Mus musculus Kmo – Kynurenine 3-monooxygenase

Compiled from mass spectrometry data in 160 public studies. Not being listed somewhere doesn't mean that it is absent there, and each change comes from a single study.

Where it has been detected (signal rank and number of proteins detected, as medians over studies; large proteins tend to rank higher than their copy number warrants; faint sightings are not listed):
hepatocytes [#210 of 3600 (6 studies, 150 to 970)]
primary hepatocytes [#320 of 4900 (2 studies, 300 to 350)]
liver [#420 of 4500 (97 studies, middle half 320 to 560)]
kidney tubules [#570 of 6100 (2 studies, 530 to 620)]
kidney [#880 of 4600 (25 studies, middle half 640 to 940)]
kidney cortex [#700 of 1700 (2 studies, 490 to 920)]
glomerulus [#1300 of 5000 (4 studies, 840 to 1600)]
spleen B cells [#1400 of 5900 (2 studies, 1200 to 1600)]
activated B cells [#1700 of 7800 (2 studies, 920 to 2400)]
B cells [#1500 of 6000 (3 studies, 1400 to 1500)]
liver-recruited macrophages [#1300 of 4600 (1 study)]
marginal zone B cells [#1500 of 4900 (1 study)]
splenic marginal zone B cells [#1500 of 4900 (1 study)]
liver sinusoidal endothelial cells [#2200 of 6500 (1 study)]
spinal cord macrophages [#3000 of 8400 (1 study)]
bone marrow-derived dendritic cells [#2000 of 3200 (1 study)]
spleen [#2800 of 6600 (7 studies, 1200 to 4500)]
MutuDC cells [#2800 of 6400 (1 study)]
glomeruli [#4200 of 9700 (1 study)]
splenic red pulp macrophages [#3500 of 6400 (1 study)]
heart [#3100 of 4500 (1 study)]
kidney glomerulus [#4400 of 8800 (1 study)]
subcutaneous adipose tissue [#5300 of 8700 (1 study)]

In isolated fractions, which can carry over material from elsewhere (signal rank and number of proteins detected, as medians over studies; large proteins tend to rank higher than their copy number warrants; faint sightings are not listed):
kidney, integral membranes [#160 of 1700 (1 study)]
liver, cytoplasm [#370 of 6600 (1 study)]
liver, mitochondria [#230 of 1600 (9 studies, middle half 160 to 260)]
primary hepatocytes, insoluble fraction [#300 of 2200 (1 study)]
kidney tubular epithelial cells, mitochondria [#260 of 1400 (1 study)]
liver, membranes [#430 of 3500 (1 study)]
kidney, mitochondria [#300 of 1600 (1 study)]
splenic dendritic cells, intracellular compartment [#430 of 1500 (1 study)]
kidney, extracted fraction [#610 of 2300 (1 study)]
bone marrow, membranes [#1600 of 8500 (1 study)]

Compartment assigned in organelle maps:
mitochondrion [liver]

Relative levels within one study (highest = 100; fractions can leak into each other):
liver mitochondria 100, kidney mitochondria 28, heart mitochondria 1, brown adipose tissue mitochondria 1
liver 100, kidney 35, brain 10
kidney 100, spleen 2
liver 100, kidney 39, brain 10
liver 100, kidney 52, spleen 6

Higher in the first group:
primary B cells from mouse lymph nodes, activated in culture | rapamycin vs no rapamycin, both with anti-IgM + anti-CD40 + IL-4 | 2.1-fold (n=3)
primary B cells from mouse lymph nodes | MYCi361 vs untreated, both activated | 2-fold (n=3)
kidney of C57BL/6J mice | 4 weeks vs 1 week of age | 19-fold (n=10)
liver of male C57BL/6 mice | NPLC0393 vs no NPLC0393, both with CCl4 | 1.4-fold (n=3)
liver of C57BL/6J mice | 4 weeks vs 1 week of age | 3.4-fold (n=10)
liver of female Lal-/- (lysosomal acid lipase-deficient) mice | lanifibranor (30 mg/kg, 21 days) vs vehicle | 2.7-fold (n=4)
cytoplasmic fraction of livers from 3-month-old C57BL/6 mice | p62 T352A knock-in vs p62 wild type, both with hepatocyte Atg7 knockout | 2.8-fold
primary hepatocytes isolated from liver of adult male C57BL/6NTac mice and 2D-cultured vs liver of adult male C57BL/6NTac mice | 24 h 2D culture of primary hepatocytes vs whole liver | 2.9-fold (n=8)
spleen of C57BL/6J mice | 4 weeks vs 1 week of age | 7.6-fold (n=10)

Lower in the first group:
primary B cells from mouse lymph nodes, activated in culture | LPS + IL-4 stimulation vs naive | 2-fold (n=3)
primary B cells from mouse lymph nodes | activated vs naive | 4.9-fold (n=3)
CD19+ B cells sorted from lymph nodes of adult C57BL/6 mice | LPS and IL-4 (24 h) vs naive | 2.2-fold (n=3)
splenic CD23+ B cells from mice, purified and stimulated in vitro | TLR9 ligand added vs none, in wild-type B cells stimulated with anti-IgM and anti-CD40 | 5.5-fold (n=4)
splenic CD23+ B cells from mice, purified and stimulated in vitro | TLR9 ligand added vs none, in Rock1 knockout B cells stimulated with anti-IgM and anti-CD40 | 5-fold (n=4)
B cells purified from lymph nodes of adult C57BL/6 mice | anti-CD40 (40 h) vs naive | 1.6-fold (n=3)
B cells purified from lymph nodes of adult C57BL/6 mice | anti-CD40 + IL-4 (40 h) vs naive | 1.9-fold (n=3)
B cells purified from lymph nodes of adult C57BL/6 mice | anti-IgM (40 h) vs naive | 2.5-fold (n=3)
B cells purified from lymph nodes of adult C57BL/6 mice | anti-IgM + anti-CD40 (40 h) vs naive | 4-fold (n=3); this study has 2 more such comparisons
inguinal white adipose tissue of adult male C57BL/6J mice | high-fat diet-induced obesity vs chow-fed control | quantified only in chow control (n=5)
kidney of mice with hepatocyte-specific Uox deletion and control mice | liver-specific Uox knockout vs control | 1.8-fold (n=6)
mitochondria isolated from liver of adult C3H/HeJ mice | DEN-induced tumor vs nontumor tissue of DEN-treated mice | 1.6-fold (n=9)
livers of 5-week-old HyD-LIR flox/flox mice | hepatocyte-specific HyD-LIR-Venus expression (Alb-Cre) vs HyD-LIR flox/flox control without Cre | 2-fold
liver of male C57BL/6 mice | CCl4 vs olive oil control | 1.6-fold (n=3)
liver of adult C57BL/6 mice | NRF1 knockout vs control | 2.3-fold (n=12)
liver of mice | liver-specific Lonp1 knockout vs wild type | 1.7-fold (n=3)
cytoplasmic fraction of livers from 3-month-old C57BL/6 mice | hepatocyte-specific Atg7 knockout vs control | 3.3-fold
cytoplasmic fraction of livers from 3-month-old C57BL/6 mice | hepatocyte Atg7 knockout with p62 S351A vs control | 2.2-fold
liver of mice | high-fat diet vs normal chow diet | 1.5-fold (n=8)

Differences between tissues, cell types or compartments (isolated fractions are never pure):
Mus musculus mitochondria | kidney vs liver | 3.4-fold lower (n=5)
Mus musculus | kidney vs brain | 3.4-fold higher (n=2)
Mus musculus | kidney vs brain | 3.7-fold higher (n=2)
Mus musculus nuclear extract | kidney vs liver, ZT4 | 2.8-fold lower (n=3)
Mus musculus nuclear extract | kidney vs liver, ZT7 | 1.9-fold lower (n=3)
Mus musculus mitochondria | liver vs heart | 82-fold higher (n=5)
Mus musculus | liver vs kidney | 1.6-fold higher (n=4)
Mus musculus | liver vs brain | 9.7-fold higher (n=2)
Mus musculus | liver vs brain | 9.5-fold higher (n=2)
Mus musculus | lung vs kidney | quantified only in kidney (n=3)
Mus musculus membranes | lung vs liver | quantified only in Liver untreated (n=3)
Mus musculus nuclear extract | lung vs liver, ZT7 | quantified only in Liver ZT7 (n=3)
Mus musculus nuclear extract | lung vs liver, ZT10 | quantified only in Liver ZT10 (n=3)
Mus musculus | pDC vs cDC1 | 6.1-fold higher (n=4)
Mus musculus | pDC vs cDC2 | 3.2-fold higher (n=4)
Mus musculus | thymus vs spleen | quantified only in spleen (n=3)